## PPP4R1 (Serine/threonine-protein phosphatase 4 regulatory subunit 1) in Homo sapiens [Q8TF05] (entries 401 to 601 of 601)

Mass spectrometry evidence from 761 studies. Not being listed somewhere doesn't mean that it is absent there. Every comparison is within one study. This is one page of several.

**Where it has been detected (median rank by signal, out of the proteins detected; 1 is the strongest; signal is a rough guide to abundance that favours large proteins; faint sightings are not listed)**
• CD4+CCR6+ T cells; rank 3000 of 5000 (1 study)
• HCC1937 cells; rank 2700 of 4100 (1 study)
• SK-MEL-28 cells; rank 4400 of 11000 (1 study)
• HCT-15 cells; rank 3300 of 5900 (2 studies, 2300 to 4200)
• SU.86.86 cells; rank 3800 of 7900 (1 study)
• HUVEC-CS cells; rank 3300 of 5900 (1 study)
• DKFZ-BT40 cells; rank 3200 of 5600 (1 study)
• H460 cells; rank 3400 of 6500 (1 study)
• EOL-1 cells; rank 3300 of 5900 (1 study)
• subcutaneous adipose tissue; rank 2700 of 3900 (1 study)
• Hs 578T cells; rank 3200 of 5600 (2 studies, 2500 to 4000)
• 293T cells; rank 3700 of 7600 (1 study)
• carotid atherosclerotic plaque; rank 2900 of 4400 (1 study)
• jejunal enterocytes; rank 3400 of 6200 (1 study)
• pluripotent stem cell-derived neurons; rank 2800 of 4100 (1 study)
• T-REx-293 cells; rank 3700 of 7100 (2 studies, 3600 to 3700)
• K029A cells; rank 3500 of 6600 (1 study)
• HFF cells infected with parasites (Toxoplasma gondii with Homo sapiens); rank 2800 of 4000 (1 study)
• enteroids; rank 3500 of 6300 (1 study)
• colon mucosa; rank 2800 of 4200 (1 study)
• urinary bladder; rank 3000 of 4600 (1 study)
• KG-1 cells; rank 3400 of 6000 (1 study)
• hepatocytes; rank 2900 of 4500 (1 study)
• LP-1 cells; rank 4000 of 8100 (1 study)
• HaCaT cells (Homo sapiens with Human alphaherpesvirus 1); rank 3300 of 5800 (1 study)
• HFF-1 cells (Homo sapiens with Human betaherpesvirus 5); rank 3100 of 5100 (1 study)
• lung tumor; rank 3600 of 6600 (3 studies, 3100 to 4700)
• granulosa cells; rank 3200 of 5200 (2 studies, 3100 to 3200)
• pleura; rank 3300 of 5500 (1 study)
• synovial membrane; rank 3700 of 7000 (1 study)
• bone marrow plasma cells; rank 3400 of 5900 (1 study)
• 293T cells (Homo sapiens with Severe acute respiratory syndrome coronavirus 2); rank 3900 of 7600 (1 study)
• kidney; rank 3300 of 5400 (2 studies, 3100 to 3500)
• H9 embryonic stem cells; rank 3000 of 4600 (1 study)
• BT40 cells; rank 3000 of 4600 (1 study)
• KYSE-270 cells; rank 4100 of 8300 (1 study)
• leukemic stem/progenitor cells; rank 4000 of 7800 (1 study)
• mobilized peripheral blood CD34+ cells; rank 4100 of 8300 (1 study)
• microglia; rank 3900 of 7200 (1 study)
• EBC-1 cells; rank 3800 of 7100 (1 study)
• embryoid bodies; rank 3900 of 7200 (1 study)
• KM12 cells; rank 3800 of 6700 (1 study)
• TEX cells; rank 3900 of 6800 (1 study)
• LS174T cells; rank 3200 of 4700 (2 studies, 2400 to 4100)
• pancreatic tumor; rank 4300 of 8200 (2 studies, 3500 to 5100)
• HEL92.1.7 cells; rank 3700 of 5800 (1 study)
• cardiac organoids; rank 3900 of 6600 (1 study)
• iPSC-derived dopaminergic neurons; rank 4500 of 8800 (1 study)
• transplanted colon organoids; rank 4000 of 6700 (1 study)
• OE33 cells; rank 3600 of 5500 (1 study)
• jejunal mucosa; rank 3900 of 6400 (1 study)
• colon goblet cells; rank 4000 of 6800 (1 study)
• kidney cortex; rank 3800 of 6200 (1 study)
• KG-1a cells; rank 3800 of 6000 (1 study)
• colorectal cancer organoids; rank 3900 of 6300 (2 studies)
• double-positive cells; rank 3700 of 5800 (1 study)
• colon; rank 3800 of 5800 (2 studies, 3200 to 4300)
• JeKo-1 cells; rank 3700 of 5500 (1 study)
• pancreatic stroma; rank 3600 of 5300 (1 study)
• gastric cancer cell lines; rank 4300 of 7500 (1 study)
• SD-1 cells; rank 3700 of 5700 (1 study)
• LM3 cells; rank 3600 of 5300 (1 study)
• Flp-In T-REx 293 cells; rank 4600 of 8300 (1 study)
• cortical organoids; rank 3900 of 6100 (1 study)
• AML cells; rank 3900 of 6000 (3 studies, 2500 to 4200)
• right atrium; rank 3700 of 5300 (1 study)
• neurons; rank 3800 of 5800 (1 study)
• peripheral blood mononuclear cells; rank 3900 of 5900 (3 studies, 1800 to 4000)
• exocrine pancreas parenchyma; rank 3900 of 5900 (1 study)
• SW620 cells; rank 4200 of 6800 (3 studies, 3200 to 4400)
• liver; rank 4200 of 6500 (4 studies, 3500 to 4600)
• iPSC-derived midbrain dopaminergic neurons; rank 4300 of 6800 (2 studies, 4100 to 4400)
• telencephalic organoids; rank 4000 of 5900 (1 study)
• patient-derived tumoroids; rank 4300 of 6600 (1 study)
• pancreas; rank 4200 of 6200 (3 studies, 2400 to 4300)
• skin tumor; rank 4300 of 6500 (1 study)
• Ramos cells; rank 4400 of 6700 (2 studies, 4000 to 4800)
• iPSC-derived microglia; rank 4500 of 6700 (2 studies, 4400 to 4500)
• SK-N-BE(2) cells; rank 4800 of 7600 (1 study)
• brain; rank 4400 of 6300 (1 study)
• CD8+ CAR-T cells; rank 4400 of 6400 (1 study)
• jejunal enteroids; rank 4600 of 6700 (1 study)
• SW1463 cells; rank 5300 of 8600 (1 study)
• iPSC-derived retinal pigment epithelium; rank 4900 of 7600 (1 study)
• DAOY cells; rank 4800 of 7000 (1 study)
• prefrontal cortex; rank 5300 of 8500 (1 study)
• T-ALL cells; rank 5000 of 7500 (1 study)
• colon organoids; rank 5100 of 7500 (1 study)
• BE(2)-C cells; rank 5100 of 7400 (1 study)
• valve interstitial cells; rank 5300 of 7600 (1 study)

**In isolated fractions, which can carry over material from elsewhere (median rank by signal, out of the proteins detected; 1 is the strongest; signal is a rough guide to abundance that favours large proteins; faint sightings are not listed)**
• fibroblasts, cytosol (Homo sapiens with Murine respirovirus); rank 630 of 5900 (1 study)
• fibroblasts, cytosol; rank 670 of 6100 (1 study)
• MDA-MB-231 cells, sheddome supernatant; rank 470 of 2100 (1 study)
• PC-3 cells, extracellular vesicles; rank 760 of 3600 (1 study)
• IMR-90 cells, insoluble fraction; rank 1600 of 7300 (1 study)
• MDA-MB-231 cells, cytosol; rank 1200 of 4200 (1 study)
• Huh7 cells, cytoplasm; rank 1600 of 5700 (1 study)

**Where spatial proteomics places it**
• cytosol; U2OS cells, NCI-H1568 cells, NCI-H727 cells, Flp-In 293 cells, HEK293 cells, SGBS adipocytes, SGBS preadipocytes, iNeurons, CFBE41o- cells, A549 cells

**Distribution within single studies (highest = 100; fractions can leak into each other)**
• HCC1143 cells 100, SUM149PT cells 89, MDA-MB-157 cells 80, HCC38 cells 79, down to T47D cells 37
• MDA-MB-468 cells 100, MDA-MB-231 cells 70, BT-549 cells 61, HCC1937 cells 61, down to HCC2157 cells 44
• liver sinusoidal endothelial cells 100, hepatic stellate cells 49, Kupffer cells 23
• UT-7 cells 100, ML-2 cells 94, U-937 cells 90, HL-60 cells 89, down to KG-1a cells 35
• TT cells 100, COR-L24 cells 88, SU.86.86 cells 60, KYSE-270 cells 43
• HUVEC 100, iPSC-derived endothelial cells 74, induced pluripotent stem cells 31
• CAL-33 cells 100, SK-N-AS cells 47, Jurkat cells 30, HEK293T cells 27
• vertebra 100, pelvis 93, skull 46
• U2OS cells 100, RPE1 cells 93, HCT116 cells 60, HEK293T cells 43
• HLF cells 100, HLE cells 92, SNU-182 cells 89, SNU-387 cells 80, down to HuH-6 cells 45
• A431 cells 100, BLM cells 92, K562 cells 89, NCI-H2030 cells 72, down to Jurkat cells 39
• GAMG cells 100, U2OS cells 96, K562 cells 78, HepG2 cells 70, down to LNCaP cells 16
• HLF cells 100, HLE cells 92, SNU-182 cells 90, SNU-387 cells 80, down to Huh-6 cells 45
• NLF cells 100, SH-SY5Y cells 45
• NIH:OVCAR-3 cells 100, SK-OV-3 cells 93, A2780 cells 71, ES-2 cells 65, down to KURAMOCHI cells 34
• fractions of neural stem cells: cytosol 100, whole 85, nucleus 26
• MDA-MB-231 cells mitochondria 100, MCF-12F cells mitochondria 67, T47D cells mitochondria 7
• fractions of HEK293T cells: whole 100, microsomes 50, REEP5-positive ER membrane vesicles 34
• fractions of HEK293T cells: SEC61b-positive ER membrane vesicles 100, whole 71, microsomes 49
• fractions of MDA-MB-231 cells: small extracellular vesicles 100, blebbisomes 89, motile vesicles 67, large extracellular vesicles 32

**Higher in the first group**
• TGS1 knockdown vs control shRNA [human acute myeloid leukaemia cells]: 1.9× (n=3)
• SARS-CoV-2 infection (24 h) vs mock [human Calu-3 cells]: 1.4× (n=3)
• toxic epidermal necrolysis vs healthy skin [pan-cytokeratin-positive keratinocytes laser-microdissected from FFPE skin biopsies of people]: 1.8× (n=5)
• SBDS siRNA vs AllStars control siRNA, 2 days [human foreskin fibroblast line hFF]: 1.4× (n=3)
• BRG1 knockout after 8 months vs early time point [human HCT116 colorectal cancer cells]: 1.7× (n=2)
• 14 days on 2D polystyrene vs day 0 [CD34-positive hematopoietic stem cells from mobilized peripheral blood of healthy donors, expanded in vitro]: 1.5× (n=4)
• day 11 vs day 7 of culture [human hematopoietic stem cells cultured ex vivo]: 3.1× (n=4)
• Ngn2-induced neurons (18 days) vs hiPSCs [human hiPSC-derived Ngn2-induced neurons vs human hiPSCs]: 2.5× (n=2)
• day 8 vs day 0 of neuronal differentiation [H9 human embryonic stem cells differentiating into induced neurons by NGN2 induction]: 1.4× (n=2)
• day 10 vs day 0 of neuronal differentiation [H9 human embryonic stem cells differentiating into induced neurons by NGN2 induction]: 1.5× (n=2)
• iPSC-derived endothelial cells (day 21) vs undifferentiated iPSCs [human iPSC-derived endothelial cells vs human induced pluripotent stem cells]: 2.5× (n=3)
• day 17 of differentiation vs day 0 [human induced pluripotent stem cells differentiated into keratinocytes in culture]: 1.7× (n=5)
• day 3 vs day 0 of doxycycline-induced NGN3 differentiation [human NGN3-inducible iPSC-derived neurons (NGN3m line) differentiated in culture]: 1.9× (n=3)
• day 5 vs day 0 of doxycycline-induced NGN3 differentiation [human NGN3-inducible iPSC-derived neurons (NGN3m line) differentiated in culture]: 2.1× (n=3)
• day 4 of differentiation vs day 0 iPSCs [human Ff-I01 iPSCs differentiated into hepatocyte-like cells in 2D culture]: 1.3× (n=2)
• day 21 of differentiation vs day 0 iPSCs [human Ff-I01 iPSCs differentiated into hepatocyte-like cells in 2D culture]: 2× (n=3)
• apical-out suspension culture vs Matrigel culture, both in differentiation medium for 6 days [human jejunal enteroids derived from adult stem cells]: 2.2× (n=4)
• hepatocellular carcinoma tumor vs adjacent non-tumor tissue [liver tissue from patients with hepatocellular carcinoma]: 2.6× (n=124)
• MDA-MB-231 triple-negative breast cancer cells vs non-tumorigenic MCF-10A cells [human MDA-MB-231 breast cancer cells vs human MCF-10A breast epithelial cells]: 1.8× (n=9)
• day 21 neural stem cells vs day 0 iPSCs [3D neural stem cell spheroids derived from human SBAD2 iPSCs by neural induction vs human SBAD2 induced pluripotent stem cells]: 1.5× (n=5)
• pancreatic ductal adenocarcinoma vs normal [formalin-fixed paraffin-embedded pancreas tissue from people]: 1.6× (n=9)
• PC3 prostate cancer cells vs benign RWPE-1 cells, both in MEM [human PC3 prostate cancer cells vs human RWPE-1 benign prostate epithelial cells]: 1.6× (n=3)
• signet ring carcinoma cells vs non-cancerous epithelial cells [laser-microdissected cells from formalin-fixed prostate tissue of a patient with signet ring cell carcinoma]: 2.5× (n=3)
• STAU1 knockdown vs control [human RD embryonal rhabdomyosarcoma cells]: 2.3× (n=3)
• periprosthetic joint infection vs non-infectious arthroplasty failure [sonicate fluid from arthroplasty components removed at revision surgery from people]: 4× (n=24)
• 8 days vs 0 min of differentiation [human pluripotent stem cells differentiating into cerebral organoids]: 1.8× (n=4)

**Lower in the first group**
• day 120 vs day 0 of differentiation [human cerebral organoids derived from stem cells]: 1.5× (n=4)
• 30 days of differentiation vs undifferentiated stem cells [human neocortex-derived neuroepithelial stem cell cultures]: 2.5× (n=3)
• 60 days of differentiation vs undifferentiated stem cells [human neocortex-derived neuroepithelial stem cell cultures]: 2.7× (n=3)
• 90 days of differentiation vs undifferentiated stem cells [human neocortex-derived neuroepithelial stem cell cultures]: 3× (n=3)
• 120 days of differentiation vs undifferentiated stem cells [human neocortex-derived neuroepithelial stem cell cultures]: 4× (n=2)
• rosiglitazone vs solvent control [adipocytes differentiated in culture from stromal vascular fraction cells of human subcutaneous adipose tissue]: 1.5× (n=7)
• Barrett's esophagus vs normal esophagus [esophageal biopsies from humans]: 2.6× (n=5)
• eosinophilic esophagitis vs healthy control [esophageal epithelial biopsies from adults]: 2× (n=10)
• HCMV infection (72 h) vs mock, in ZAP knockout cells [human HFF-1 foreskin fibroblasts]: 1.5× (n=4)
• day 40 neurons vs undifferentiated iPSCs [human iPSC-derived NGN2-induced glial-free excitatory neurons (igNeurons) differentiated from iPSCs]: 1.7× (n=3)
• iPSC 201B7 vs parental dermal fibroblasts [human induced pluripotent stem cells 201B7 vs human dermal fibroblasts HDF1388 in culture]: 1.6× (n=3)
• differentiation day 2 (48 h) vs proliferating myoblasts (day -1) [immortalized human KM155C25 skeletal muscle satellite cells]: 1.3× (n=3)
• differentiation day 4 (96 h) vs proliferating myoblasts (day -1) [immortalized human KM155C25 skeletal muscle satellite cells]: 1.3× (n=3)
• LNCaP prostate cancer cells vs benign RWPE-1 cells, both in MEM [human LNCaP prostate cancer cells vs human RWPE-1 benign prostate epithelial cells]: 1.5× (n=3)
• IGF1 supplementation vs none, day 3 of differentiation [primary human myotubes differentiated in culture from skeletal muscle myoblasts in serum-free medium]: 2.7× (n=4)
• IGF1 supplementation vs none, day 5 of differentiation [primary human myotubes differentiated in culture from skeletal muscle myoblasts in serum-free medium]: 1.6× (n=4)
• IGF1 supplementation vs none, day 8 of differentiation [primary human myotubes differentiated in culture from skeletal muscle myoblasts in serum-free medium]: 2.9× (n=4)
• 500 nM brequinar (7 days) vs DMSO [human PaTu-8902 pancreatic cancer cells]: 1.6× (n=3)
• 5 uM brequinar (7 days) vs DMSO [human PaTu-8902 pancreatic cancer cells]: 1.4× (n=3)
• day 3 vs day 0 of neuronal induction, 2D culture [human ReNcell neural stem cells differentiated into neurons]: 1.4× (n=2)
• day 8 vs day 0 of neuronal induction, 2D culture [human ReNcell neural stem cells differentiated into neurons]: 2.6× (n=2)
• day 18 vs day 0 of neuronal induction, 2D culture [human ReNcell neural stem cells differentiated into neurons]: 2.4× (n=2)
• day 3 vs day 0 of neuronal induction, 3D culture [human ReNcell neural stem cells differentiated into neurons]: 1.5× (n=2)
• day 8 vs day 0 of neuronal induction, 3D culture [human ReNcell neural stem cells differentiated into neurons]: 1.4× (n=2)
• FB23-2 (8 µM, 24 h) vs DMSO [patient-derived SU-DIPGXIII diffuse midline glioma cells]: quantified only in DMSO control (n=3)
• 2% DMSO vs N2B27 medium without DMSO [human naive pluripotent stem cells differentiated in 2D culture toward trophectoderm]: 1.5×

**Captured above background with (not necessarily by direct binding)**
• NUDT5 Y74F-3xFlag pull-down vs untagged control pull-down [anti-FLAG pull-downs from human HEK293T cells]: 2.8× (n=3, technical repeats)
• p53 pull-down vs IgG control, in starvation medium [anti-p53 (DO1) RIME pull-downs from nuclei of human HepG2 cells]: quantified only in p53 starvation (n=3)
• anti-DCAF1 pull-down vs IgG pull-down, VPR08 (300)-treated cells [immunoprecipitates from human JJN3 myeloma cells]: 3.1× (n=3)
• EV RNA-tagged pull-down vs control, 1 h co-incubation [RNA-binding protein pull-downs from human Jurkat T cells co-incubated with EVs from RBE cells]: 3.8× (n=3)
• EV RNA-tagged pull-down vs control, 3 h co-incubation [RNA-binding protein pull-downs from human Jurkat T cells co-incubated with EVs from RBE cells]: 7.1× (n=3)
• FLAG-GFP PPP2R1A pull-down vs FLAG-GFP alone [FLAG-GFP tandem affinity purifications from human MCF10A cells]: quantified only in MCF10A PPP2R1A (n=3)
• FLAG-GFP PPP2R1A pull-down vs FLAG-GFP alone [FLAG-GFP tandem affinity purifications from human MDA-MB-231 cells]: quantified only in MDA PPP2R1A (n=3)
• MFN2 pull-down vs IgG control pull-down, in wild-type cells [anti-MFN2 immunoprecipitations from human MShef11 embryonic stem cells vs anti-IgG control immunoprecipitations from human MShef11 embryonic stem cells]: 2× (n=3)
• endocytosed biotinylated capture vs control capture, normoxia [streptavidin pull-downs from human U87MG glioma cells]: 2.5× (n=3)

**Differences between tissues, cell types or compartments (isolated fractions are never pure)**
• nucleus vs cytosol, resting cells [Homo sapiens CD4+ T cells]: 3.8× lower (n=3)
• membrane/organelle fraction vs cytosol, resting cells [Homo sapiens CD4+ T cells]: 2.9× lower (n=3)
• fibroblasts vs iPSCs [Homo sapiens]: 1.5× higher (n=3)
• foreskin fibroblasts vs H9 embryonic stem cells [Homo sapiens]: 1.4× higher (n=3)
• foreskin fibroblasts vs HS980 embryonic stem cells [Homo sapiens]: 1.4× higher (n=3)
• microsomes vs cell lysate [human HEK293T cells expressing cleavable epitope-tagged REEP5]: 2× lower (n=3)
• microsomes vs cell lysate [human HEK293T cells expressing cleavable epitope-tagged SEC61b]: 1.5× lower (n=3)
• hepatic stellate cells vs hepatocytes [Homo sapiens]: quantified only in Stellate cells (n=3)
• HUVECs vs iPSCs [Homo sapiens]: 3.2× higher (n=3)
• KURAMOCHI vs OVSAHO cells [Homo sapiens]: 1.6× lower (n=6)
• KURAMOCHI vs NIHOVCAR3 cells [Homo sapiens]: 3× lower (n=6)
• KURAMOCHI vs CAOV3 cells [Homo sapiens]: 1.8× lower (n=6)
• low-density vs normal-density neutrophils, both from G-CSF-treated donors [Homo sapiens]: 2.9× lower (n=6)
• nucleus vs whole cell input [human neural stem cells]: 3× lower (n=4)
• nucleus vs cytosol [human neural stem cells]: 3.8× lower (n=4)
• skull vs pelvis [Homo sapiens]: 1.8× lower (n=15)
• skull vs vertebra [Homo sapiens]: 2.1× lower (n=15)

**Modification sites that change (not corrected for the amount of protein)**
• S338 phosphorylation (Q8TF05): cisplatin for 24 h vs untreated, V5-CT45 cells [human OVCAR5 ovarian cancer cells]: 2× lower (n=4)
• S496 phosphorylation (Q8TF05): 10% serum (10 min) vs untreated [human cardiac myocytes (HCM) in culture]: 6.8× higher (n=4)
• S538 phosphorylation (Q8TF05): 10% serum (10 min) vs untreated [human MIA PaCa-2 cells]: 13× lower (n=4)
• S538 phosphorylation (Q8TF05): DYRK1B-SFB overexpression (doxycycline, 36 h) vs DYRK1B control line [human RPE1 epithelial cells]: 1.4× higher (n=2)
• S944 phosphorylation (Q8TF05): cisplatin for 24 h vs untreated, V5-CT45 cells [human OVCAR5 ovarian cancer cells]: 3× higher (n=4)